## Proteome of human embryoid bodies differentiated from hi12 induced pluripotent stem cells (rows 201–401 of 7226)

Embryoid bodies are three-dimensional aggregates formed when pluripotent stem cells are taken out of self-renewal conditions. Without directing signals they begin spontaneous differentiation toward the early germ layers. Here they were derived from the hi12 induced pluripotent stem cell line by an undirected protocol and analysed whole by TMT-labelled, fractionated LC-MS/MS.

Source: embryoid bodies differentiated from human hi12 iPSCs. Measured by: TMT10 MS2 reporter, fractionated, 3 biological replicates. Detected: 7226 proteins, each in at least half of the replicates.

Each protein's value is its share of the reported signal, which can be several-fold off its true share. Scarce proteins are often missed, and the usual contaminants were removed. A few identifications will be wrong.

| Rank | Gene name | Name | Abundance (%) |
| --- | --- | --- | --- |
| 201 | DPYSL2 | Dihydropyrimidinase-related protein 2 | 0.067 |
| 202 | DHX15 | ATP-dependent RNA helicase DHX15 | 0.067 |
| 203 | ZNF638 | Zinc finger protein 638 | 0.067 |
| 204 | CCT4 | T-complex protein 1 subunit delta | 0.067 |
| 205 | ACIN1 | Apoptotic chromatin condensation inducer in the nucleus | 0.066 |
| 206 | NUDC | Nuclear migration protein nudC | 0.066 |
| 207 | HNRNPK | Heterogeneous nuclear ribonucleoprotein K | 0.066 |
| 208 | LAMB1 | Laminin subunit beta-1 | 0.066 |
| 209 | CSDE1 | Cold shock domain-containing protein E1 | 0.066 |
| 210 | PHGDH | D-3-phosphoglycerate dehydrogenase | 0.066 |
| 211 | CBX5 | Chromobox protein homolog 5 | 0.066 |
| 212 | AFDN | Afadin | 0.066 |
| 213 | ANXA2/ANXA2P2 | Annexin A2 | 0.066 |
| 214 | EIF4A1 | Eukaryotic initiation factor 4A-I | 0.065 |
| 215 | DPYSL3 | Dihydropyrimidinase-related protein 3 | 0.065 |
| 216 | EEA1 | Early endosome antigen 1 | 0.065 |
| 217 | XRN2 | 5'-3' exoribonuclease 2 | 0.065 |
| 218 | PDCD11 | Protein RRP5 homolog | 0.065 |
| 219 | IPO5 | Importin-5 | 0.065 |
| 220 | LDHB | L-lactate dehydrogenase B chain | 0.065 |
| 221 | MTREX | Exosome RNA helicase MTR4 | 0.065 |
| 222 | TOP2B | DNA topoisomerase 2-beta | 0.064 |
| 223 | PGK1 | Phosphoglycerate kinase 1 | 0.064 |
| 224 | RNF20 | E3 ubiquitin-protein ligase BRE1A | 0.063 |
| 225 | DBN1 | Drebrin | 0.063 |
| 226 | FKBP5 | Peptidyl-prolyl cis-trans isomerase FKBP5 | 0.063 |
| 227 | SRRT | Serrate RNA effector molecule homolog | 0.063 |
| 228 | EIF3C | Eukaryotic translation initiation factor 3 subunit C | 0.063 |
| 229 | TCERG1 | Transcription elongation regulator 1 | 0.063 |
| 230 | USP7 | Ubiquitin carboxyl-terminal hydrolase 7 | 0.062 |
| 231 | DDX23 | Probable ATP-dependent RNA helicase DDX23 | 0.062 |
| 232 | GTF3C1 | General transcription factor 3C polypeptide 1 | 0.062 |
| 233 | PSMD1 | 26S proteasome non-ATPase regulatory subunit 1 | 0.062 |
| 234 | GDI2 | Rab GDP dissociation inhibitor beta | 0.062 |
| 235 | WDHD1 | WD repeat and HMG-box DNA-binding protein 1 | 0.061 |
| 236 | ATP2A2 | Sarcoplasmic/endoplasmic reticulum calcium ATPase 2 | 0.061 |
| 237 | L1TD1 | LINE-1 type transposase domain-containing protein 1 | 0.061 |
| 238 | EPB41L2 | Band 4.1-like protein 2 | 0.061 |
| 239 | DDB1 | DNA damage-binding protein 1 | 0.061 |
| 240 | CHD7 | Chromodomain-helicase-DNA-binding protein 7 | 0.061 |
| 241 | PA2G4 | Proliferation-associated protein 2G4 | 0.061 |
| 242 | STRAP | Serine-threonine kinase receptor-associated protein | 0.06 |
| 243 | TLN2 | Talin-2 | 0.06 |
| 244 | DARS1 | Aspartate--tRNA ligase, cytoplasmic | 0.06 |
| 245 | FBN2 | Fibrillin-2 | 0.06 |
| 246 | HTATSF1 | 17S U2 SnRNP complex component HTATSF1 | 0.06 |
| 247 | RPL4 | Large ribosomal subunit protein uL4 | 0.06 |
| 248 | BCLAF1 | Bcl-2-associated transcription factor 1 | 0.059 |
| 249 | XPO5 | Exportin-5 | 0.059 |
| 250 | RDX | Radixin | 0.059 |
| 251 | SF3B2 | Splicing factor 3B subunit 2 | 0.059 |
| 252 | CKB | Creatine kinase B-type | 0.059 |
| 253 | PGAM1 | Phosphoglycerate mutase 1 | 0.059 |
| 254 | SON | Protein SON | 0.059 |
| 255 | RTCB | RNA-splicing ligase RtcB homolog | 0.059 |
| 256 | RPS10 | Small ribosomal subunit protein eS10 | 0.059 |
| 257 | CEP170 | Centrosomal protein of 170 kDa | 0.059 |
| 258 | SRP72 | Signal recognition particle subunit SRP72 | 0.059 |
| 259 | RPS4X | Small ribosomal subunit protein eS4, X isoform | 0.058 |
| 260 | TCP1 | T-complex protein 1 subunit alpha | 0.058 |
| 261 | TJP1 | Tight junction protein 1 | 0.058 |
| 262 | EFTUD2 | 116 kDa U5 small nuclear ribonucleoprotein component | 0.058 |
| 263 | SRSF1 | Serine/arginine-rich splicing factor 1 | 0.058 |
| 264 | CCAR2 | Cell cycle and apoptosis regulator protein 2 | 0.057 |
| 265 | HNRNPAB | Heterogeneous nuclear ribonucleoprotein A/B | 0.057 |
| 266 | PPM1G | Protein phosphatase 1G | 0.057 |
| 267 | MAGED2 | Melanoma-associated antigen D2 | 0.057 |
| 268 | AHCY | Adenosylhomocysteinase | 0.057 |
| 269 | RARS1 | Arginine--tRNA ligase, cytoplasmic | 0.057 |
| 270 | FUBP1 | Far upstream element-binding protein 1 | 0.057 |
| 271 | EIF5B | Eukaryotic translation initiation factor 5B | 0.057 |
| 272 | RNF40 | E3 ubiquitin-protein ligase BRE1B | 0.057 |
| 273 | DDX1 | ATP-dependent RNA helicase DDX1 | 0.057 |
| 274 | TPM1 | Tropomyosin 1 | 0.057 |
| 275 | RPN1 | Dolichyl-diphosphooligosaccharide--protein glycosyltransferase subunit 1 | 0.056 |
| 276 | HNRNPC | Heterogeneous nuclear ribonucleoprotein C | 0.056 |
| 277 | ALDH7A1 | Alpha-aminoadipic semialdehyde dehydrogenase | 0.056 |
| 278 | GANAB | Neutral alpha-glucosidase AB | 0.056 |
| 279 | PNN | Pinin | 0.056 |
| 280 | NAA15 | N-alpha-acetyltransferase 15, NatA auxiliary subunit | 0.056 |
| 281 | IQGAP1 | Ras GTPase-activating-like protein IQGAP1 | 0.056 |
| 282 | DCTN1 | Dynactin subunit 1 | 0.056 |
| 283 | MAD1L1 | Mitotic spindle assembly checkpoint protein MAD1 | 0.056 |
| 284 | SEPTIN9 | Septin-9 | 0.056 |
| 285 | CFL1 | Cofilin-1 | 0.056 |
| 286 | ATXN2L | Ataxin-2-like protein | 0.056 |
| 287 | ROCK2 | Rho-associated protein kinase 2 | 0.056 |
| 288 | QARS1 | Glutamine--tRNA ligase | 0.055 |
| 289 | RPL5 | Large ribosomal subunit protein uL18 | 0.055 |
| 290 | EZR | Ezrin | 0.055 |
| 291 | TALDO1 | Transaldolase | 0.055 |
| 292 | TPM3 | Tropomyosin 3 | 0.055 |
| 293 | PDS5B | Sister chromatid cohesion protein PDS5 homolog B | 0.055 |
| 294 | CGN | Cingulin | 0.055 |
| 295 | PFN1 | Profilin-1 | 0.054 |
| 296 | SLTM | SAFB-like transcription modulator | 0.054 |
| 297 | UBA2 | SUMO-activating enzyme subunit 2 | 0.054 |
| 298 | DPYSL5 | Dihydropyrimidinase-related protein 5 | 0.054 |
| 299 | GLOD4 | Glyoxalase domain-containing protein 4 | 0.054 |
| 300 | DIAPH1 | Protein diaphanous homolog 1 | 0.054 |
| 301 | HCFC1 | Host cell factor 1 | 0.054 |
| 302 | RPA1 | Replication protein A 70 kDa DNA-binding subunit | 0.054 |
| 303 | ROCK1 | Rho-associated protein kinase 1 | 0.054 |
| 304 | SERPINH1 | Serpin H1 | 0.054 |
| 305 | GART | Trifunctional purine biosynthetic protein adenosine-3 | 0.054 |
| 306 | RPS3 | Small ribosomal subunit protein uS3 | 0.053 |
| 307 | CANX | Calnexin | 0.053 |
| 308 | TCEA1 | Transcription elongation factor A protein 1 | 0.053 |
| 309 | MCM4 | DNA replication licensing factor MCM4 | 0.053 |
| 310 | PRPF40A | Pre-mRNA-processing factor 40 homolog A | 0.053 |
| 311 | DNAJC7 | DnaJ homolog subfamily C member 7 | 0.053 |
| 312 | PFAS | Phosphoribosylformylglycinamidine synthase | 0.053 |
| 313 | ITSN1 | Intersectin-1 | 0.053 |
| 314 | SERPINB9 | Serpin B9 | 0.053 |
| 315 | PDS5A | Sister chromatid cohesion protein PDS5 homolog A | 0.053 |
| 316 | CTNND1 | Catenin delta-1 | 0.053 |
| 317 | CDC73 | Parafibromin | 0.053 |
| 318 | ANKRD17 | Ankyrin repeat domain-containing protein 17 | 0.053 |
| 319 | H1-4 | Histone H1.4 | 0.052 |
| 320 | HNRNPDL | Heterogeneous nuclear ribonucleoprotein D-like | 0.052 |
| 321 | LIG1 | DNA ligase 1 | 0.052 |
| 322 | SEPTIN7 | Septin-7 | 0.052 |
| 323 | SART3 | Spliceosome associated factor 3, U4/U6 recycling protein | 0.052 |
| 324 | YWHAG | 14-3-3 protein gamma | 0.052 |
| 325 | THOC2 | THO complex subunit 2 | 0.052 |
| 326 | RPL13 | Large ribosomal subunit protein eL13 | 0.052 |
| 327 | SSRP1 | FACT complex subunit SSRP1 | 0.052 |
| 328 | NPEPPS | Puromycin-sensitive aminopeptidase | 0.052 |
| 329 | CLASP1 | CLIP-associating protein 1 | 0.051 |
| 330 | NUP153 | Nuclear pore complex protein Nup153 | 0.051 |
| 331 | CDC37 | Hsp90 co-chaperone Cdc37 | 0.051 |
| 332 | PSMD2 | 26S proteasome non-ATPase regulatory subunit 2 | 0.051 |
| 333 | HNRNPUL1 | Heterogeneous nuclear ribonucleoprotein U-like protein 1 | 0.051 |
| 334 | YLPM1 | YLP motif-containing protein 1 | 0.051 |
| 335 | ABCF1 | ATP-binding cassette sub-family F member 1 | 0.051 |
| 336 | HSPA1B/HSPA1A | Heat shock 70 kDa protein 1B | 0.051 |
| 337 | TMPO | Lamina-associated polypeptide 2, isoform alpha | 0.051 |
| 338 | IGF2BP3 | Insulin-like growth factor 2 mRNA-binding protein 3 | 0.051 |
| 339 | HNRNPA0 | Heterogeneous nuclear ribonucleoprotein A0 | 0.051 |
| 340 | MCM5 | DNA replication licensing factor MCM5 | 0.05 |
| 341 | CLIP1 | CAP-Gly domain-containing linker protein 1 | 0.05 |
| 342 | RUVBL1 | RuvB-like 1 | 0.05 |
| 343 | RUVBL2 | RuvB-like 2 | 0.05 |
| 344 | RNMT | mRNA cap guanine-N(7) methyltransferase | 0.05 |
| 345 | SMCHD1 | Structural maintenance of chromosomes flexible hinge domain-containing protein 1 | 0.05 |
| 346 | HNRNPR | Heterogeneous nuclear ribonucleoprotein R | 0.05 |
| 347 | UGGT1 | UDP-glucose:glycoprotein glucosyltransferase 1 | 0.05 |
| 348 | ANXA1 | Annexin A1 | 0.05 |
| 349 | WDR1 | WD repeat-containing protein 1 | 0.05 |
| 350 | YWHAH | 14-3-3 protein eta | 0.05 |
| 351 | SUPT6H | Transcription elongation factor SPT6 | 0.05 |
| 352 | CUL3 | Cullin-3 | 0.05 |
| 353 | PCNA | Proliferating cell nuclear antigen | 0.05 |
| 354 | MTA2 | Metastasis-associated protein MTA2 | 0.05 |
| 355 | HDAC2 | Histone deacetylase 2 | 0.05 |
| 356 | BPTF | Nucleosome-remodeling factor subunit BPTF | 0.049 |
| 357 | MACROH2A2 | Core histone macro-H2A.2 | 0.049 |
| 358 | AKAP9 | A-kinase anchor protein 9 | 0.049 |
| 359 | MCM7 | DNA replication licensing factor MCM7 | 0.049 |
| 360 | E7EVH7 | Kinesin light chain | 0.049 |
| 361 | CAP1 | Adenylyl cyclase-associated protein 1 | 0.049 |
| 362 | LUC7L2 | Putative RNA-binding protein Luc7-like 2 | 0.049 |
| 363 | YARS1 | Tyrosine--tRNA ligase, cytoplasmic | 0.049 |
| 364 | ACTN1 | Alpha-actinin-1 | 0.049 |
| 365 | PSMD3 | 26S proteasome non-ATPase regulatory subunit 3 | 0.049 |
| 366 | HDGF | Hepatoma-derived growth factor | 0.049 |
| 367 | GLG1 | Golgi apparatus protein 1 | 0.049 |
| 368 | CRABP2 | Cellular retinoic acid-binding protein 2 | 0.048 |
| 369 | EIF3B | Eukaryotic translation initiation factor 3 subunit B | 0.048 |
| 370 | PPP1R12A | Protein phosphatase 1 regulatory subunit 12A | 0.048 |
| 371 | IK | Protein Red | 0.048 |
| 372 | EIF4G2 | Eukaryotic translation initiation factor 4 gamma 2 | 0.048 |
| 373 | EEF1G | Elongation factor 1-gamma | 0.048 |
| 374 | VBP1 | Prefoldin subunit 3 | 0.048 |
| 375 | THOP1 | Thimet oligopeptidase | 0.048 |
| 376 | KIF5C | Kinesin heavy chain isoform 5C | 0.048 |
| 377 | SIN3A | Paired amphipathic helix protein Sin3a | 0.048 |
| 378 | SRSF3 | Serine/arginine-rich splicing factor 3 | 0.048 |
| 379 | SLK | STE20-like serine/threonine-protein kinase | 0.048 |
| 380 | H1-10 | Histone H1.10 | 0.048 |
| 381 | SERBP1 | SERPINE1 mRNA-binding protein 1 | 0.048 |
| 382 | RBBP6 | E3 ubiquitin-protein ligase RBBP6 | 0.048 |
| 383 | TPM4 | Tropomyosin alpha-4 chain | 0.047 |
| 384 | KPNB1 | Importin subunit beta-1 | 0.047 |
| 385 | GOLGA4 | Golgin subfamily A member 4 | 0.047 |
| 386 | ZMYND8 | MYND-type zinc finger-containing chromatin reader ZMYND8 | 0.047 |
| 387 | GCC2 | GRIP and coiled-coil domain-containing protein 2 | 0.047 |
| 388 | CLU | Clusterin | 0.047 |
| 389 | PPP2R1A | Serine/threonine-protein phosphatase 2A 65 kDa regulatory subunit A alpha isoform | 0.047 |
| 390 | NOP2 | 28S rRNA (cytosine(4447)-C(5))-methyltransferase | 0.047 |
| 391 | PGD | 6-phosphogluconate dehydrogenase, decarboxylating | 0.047 |
| 392 | PSAT1 | Phosphoserine aminotransferase | 0.047 |
| 393 | RRM1 | Ribonucleoside-diphosphate reductase large subunit | 0.047 |
| 394 | PGM1 | Phosphoglucomutase-1 | 0.047 |
| 395 | KDM3B | Lysine-specific demethylase 3B | 0.047 |
| 396 | SF3B3 | Splicing factor 3B subunit 3 | 0.047 |
| 397 | AP2B1 | AP-2 complex subunit beta | 0.047 |
| 398 | HIP1 | Huntingtin-interacting protein 1 | 0.047 |
| 399 | DDAH2 | Putative hydrolase DDAH2 | 0.047 |
| 400 | MDH2 | Malate dehydrogenase, mitochondrial | 0.047 |
| 401 | CAPRIN1 | Caprin-1 | 0.047 |